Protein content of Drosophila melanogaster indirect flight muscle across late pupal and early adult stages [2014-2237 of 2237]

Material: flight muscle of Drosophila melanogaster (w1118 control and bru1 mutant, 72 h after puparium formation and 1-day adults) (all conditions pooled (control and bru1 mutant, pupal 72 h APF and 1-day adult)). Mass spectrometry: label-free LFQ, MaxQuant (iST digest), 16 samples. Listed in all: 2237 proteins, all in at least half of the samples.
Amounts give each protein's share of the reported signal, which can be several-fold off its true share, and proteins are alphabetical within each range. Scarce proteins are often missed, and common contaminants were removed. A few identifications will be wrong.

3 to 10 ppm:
312, isoform A (312); Acetylcholinesterase (Ace); Acid phosphatase 1, isoform A (Acph-1); Adiponectin receptor protein (AdipoR); Argonaute protein (AGO1); Aladin (Aladin); Apoptosis-linked gene-2 (Alg-2); Alpha-1,3/1,6-mannosyltransferase ALG2 (Alg2); Catenin alpha (alpha-Cat); Activity-regulated cytoskeleton associated protein 1 (Arc1); ADP-ribosylation factor 6 (Arf6); Armadillo segment polarity protein (arm); Actin-related protein 2/3 complex subunit 2 (Arpc2).
Actin-related protein 2/3 complex subunit 4 (Arpc4); Protein quiver (atilla); Very long chain fatty acid elongase 6 (Baldspot); Heat shock factor-binding protein 1 (BcDNA:RE36920); acylphosphatase (BcDNA:RH62365); Transmembrane protein 35A (BEST:CK00246); Protein bicaudal D (BicD); Probable sodium/potassium/calcium exchanger CG1090 (CG1090); Uncharacterized protein, isoform C (CG10982); Thioredoxin-related transmembrane protein 2 homolog (CG11007); RE70333p (cg1316); FI18525p1 (CG13770); protein-serine/threonine phosphatase (Cg17746).
UPF0729 protein CG18508 (CG18508); GH23453p (CG8054); Ribosome quality control complex subunit NEMF homolog (Clbn); Restin homolog (CLIP-190); Calnexin 14D (Cnx14D); Cortactin, isoform A (Cortactin); Cuticular protein 49Ah (Cpr49Ah); Cleavage and polyadenylation specificity factor subunit 5 (Cpsf5); Adapter molecule Crk (Crk); COP9 signalosome complex subunit 6 (CSN6); LD29159p (CT34370); Cullin 3, isoform C (Cul3); Cytoplasmic FMR1-interacting protein (Cyfip).
Probable cytochrome P450 6a13 (Cyp6a13); Cystatin-like protein (Cys); Curly Su (cysu); NADPH:adrenodoxin oxidoreductase, mitochondrial (dare); Endoribonuclease Dcr-2 (Dcr-2); DEK protein (Dek); GEO07882p1 (dHYPK); Uncharacterized protein, isoform A (Dmel\CG10237); Solute carrier family 12 member 9 (Dmel\CG10413); Aldose 1-epimerase (Dmel\CG10467); Uncharacterized protein, isoform B (Dmel\CG10550); FI01821p (Dmel\CG10621); LD46221p (Dmel\CG10916).
RE59932p (Dmel\CG12121); GH01839p (Dmel\CG14762); Pyridoxal-dependent decarboxylase domain-containing protein 1 (Dmel\CG1486); GEO04055p1 (Dmel\CG15012); Mucin-5AC (Dmel\CG15080); ATP-binding domain-containing protein 4 (Dmel\CG1578); FI17861p1 (Dmel\CG16700); LD10016p (Dmel\CG2004); Uncharacterized protein, isoform P (Dmel\CG2246); RH07106p (Dmel\CG3061); AT24407p (Dmel\CG31974); GH08043p (Dmel\CG3223); LP10490p (Dmel\CG33523).
GH10714p (Dmel\CG3842); WD_REPEATS_REGION domain-containing protein (Dmel\CG3909); MIP12608p (Dmel\CG43402); Transcriptional regulatory protein (Dmel\CG4957); Uncharacterized protein, isoform C (Dmel\CG5001); FI08802p (Dmel\CG5515); GH10306p (Dmel\CG5577); RE14195p (Dmel\CG6225); Protein quiver (Dmel\CG6329); MIP16184p (Dmel\CG7231); 3'(2'),5'-bisphosphate nucleotidase 1 (Dmel\CG7789); ATP-binding cassette sub-family F member 3 (Dmel\CG9330); Uncharacterized protein, isoform D (Dmel\CG9380).
3',5'-cyclic-AMP phosphodiesterase (dnc); DNA replication-related element factor, isoform A (Dref); Caspase drICE (Drice); Ectodermal, isoform E (ect); Eukaryotic translation initiation factor 6 (eIF6); Calcium-binding protein E63-1 (Eip63F-1); Ethanol sensitive with low memory, isoform A (elm); Elongator complex protein 1 (Elp1); Elongator complex protein 5 (Elp5); ER membrane protein complex subunit 10 (EMC10); ER membrane protein complex subunit 4 (EMC4); ER membrane protein complex subunit 7 (EMC7); Emei (emei).
Formin homology 2 domain containing, isoform I (Fhos); Short-chain dehydrogenase/reductase 3 (firl); Mitochondrial fission 1 protein (Fis1); Unc-112-related protein (Fit1); GH01837p (FOHSDR); Frizzled-2 (fz2); Glutamyl-tRNA(Gln) amidotransferase subunit C, mitochondrial (GatC); Glycerol kinase (Gk2); Glucose transporter type 1 (Glut1); Golgi SNAP receptor complex member 1 (Gos28); Glutathione S transferase D10, isoform A (GstD10); Glutathione S transferase T2 (GstT2); Membrane-associated protein Hem (Hem).
Hephaestus, isoform Z (heph); Beta-N-acetylhexosaminidase (Hexo1); High mobility group protein Z (HmgZ); Hydroxylysine kinase (Hykk); Calcium-independent phospholipase A2 VIA, isoform A (iPLA2-VIA); E3 ubiquitin-protein ligase Kcmf1 (Kcmf1); 3-dehydrosphinganine reductase (Kdsr); GH08630p (Ktl); Lachesin (Lac); Ragulator complex protein LAMTOR3 homolog (Lamtor3); La-related protein Larp4B (Larp4B); Lipophorin receptor 1, isoform K (LpR1); Protein mago nashi (mago).
alpha-glucosidase (Mal-B2); Minotaur, isoform B (mino); Mummy, isoform B (mmy); Brahma associated protein 155 kDa (mor); RE18748p (Mterf4); Mitochondrial E3 ubiquitin protein ligase 1 (Mul1); Eukaryotic translation initiation factor 4E-binding protein Mextli (mxt); Unconventional myosin ID (Myo31DF); Neprilysin-2 (Nep2); Neprilysin-like 10 (Nepl10); Splicing factor 3A subunit 3 (noi); Niemann-Pick type C-1a, isoform E (Npc1a); Neurotactin (Nrt).
Iron-sulfur cluster transfer protein Nubpl (Nubpl); Nuclear pore complex protein Nup98-Nup96 (Nup98-96); Innexin inx1 (ogre); Phospholipid-transporting ATPase (P4-ATPase); Pyrroline-5-carboxylate reductase (P5cr); Phosphoglucomutase 2a (Pgm2a); GPI ethanolamine phosphate transferase 3 (PIG-O); Serine/threonine-protein phosphatase 2B catalytic subunit 2 (Pp2B-14D); Pericardin (prc); Small monomeric GTPase (Rap2l); GH07373p (rdo); Putative riboflavin kinase (Rfk); AT13091p (rngo).
DNA-directed RNA polymerases I, II, and III subunit RPABC3 (Rpb8); Ribulose-phosphate 3-epimerase (Rpe); RNA-binding protein Rsf1 (Rsf1); Breast carcinoma-amplified sequence 3 homolog (rudhira); Cysteinylglycine-S-conjugate dipeptidase (S-Lap1); NAD(+) hydrolase sarm1 (Sarm); Short Calcium-binding mitochondrial carrier, isoform D (SCaMC); LD18904p (schlank); IP18173p (Sec20); CG7484 protein (Sep15); FI03450p (serp); Splicing factor 3b subunit 1, isoform A (Sf3b1); NAD-dependent protein deacylase Sirt4 (Sirt4).
GH15472p (Slc25A46a); GH19970p (SLC5A11); Protein sly1 homolog (Slh); Probable small nuclear ribonucleoprotein Sm D2 (SmD2); RE32936p (Smyd4-2); Synaptosomal-associated protein (Snap24); Sorting nexin-3 (Snx3); BM-40 (SPARC); SR protein kinase, isoform A (SRPK); Dolichyl-diphosphooligosaccharide--protein glycotransferase (Stt3A); FI18602p1 (stw); LD44652p (sut1); Cytoplasmic dynein 1 intermediate chain (sw).
Transport and golgi organization 5, isoform B (Tango5); Tafazzin (Taz); Tubulin-binding cofactor B (TBCB); Tequila, isoform G (teq); RE03721p (Timm29); Protein toll (Tl); Tetraspanin (TM4SF); Transmembrane 9 superfamily member (TM9SF3); Mechanosensitive cation channel Tmem63 (Tmem63); Transportin-1 (Tnpo); RE74917p (tobi); Twinfilin (twf); Ubiquitin-conjugating enzyme E2-22 kDa (Ubc4).
Ubiquitin-fold modifier-conjugating enzyme 1 (Ufc1); Probable Ufm1-specific protease 2 (Ufsp2); GM04645p (Ugt302C1); V-type proton ATPase 16 kDa proteolipid subunit c (Vha16-1); N-terminal amino-acid N(alpha)-acetyltransferase NatA (vnc); Vacuolar protein-sorting-associated protein 25 (Vps25); LD45836p (Vps37B); Charged multivesicular body protein 5 (Vps60); Protein windbeutel (wbl); LD34211p (Ykt6); SD10554p (Yqy).

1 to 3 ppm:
Alpha-1,2-mannosyltransferase Alg9 (Alg9); AP-1 complex subunit gamma (AP-1gamma); P-type Cu(+) transporter (ATP7); Bax inhibitor 1 (BI-1); Calsyntenin-1 (Cals); Nuclear cap-binding protein subunit 1 (Cbp80); Ced-12 (Ced-12); NECAP-like protein CG9132 (CG9132); Choline transporter-like 2 (Ctl2); Cullin 4, isoform A (Cul4); Cylindromatosis, isoform B (CYLD); Diamond (dind); Transmembrane protein 19 (Dmel\CG10171); GM02445p (Dmel\CG11679); LD23868p (Dmel\CG16721); Peptidase S1 domain-containing protein (Dmel\CG6067); GH07340p (Dmel\CG7556); FI21241p1 (Dmel\CG9706); Diphthine methyl ester synthase (Dph5); MIP18 family protein galla-1 (galla-1); IST1 homolog (Ist1); Inositol 1,4,5-trisphosphate receptor (Itpr); Protein movement modulator (Motor); Neprilysin-like 19 (Nepl19); Nuclear pore complex protein Nup107 (Nup107); Oxysterol-binding protein (Osbp).
Putative GPI-anchor transamidase (PIG-K); Sin3A, isoform I (Sin3A); LD08669p (slmb); Tetraspanin (Tsp42Ea).

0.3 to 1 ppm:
RE28271p (Dmel\CG5726).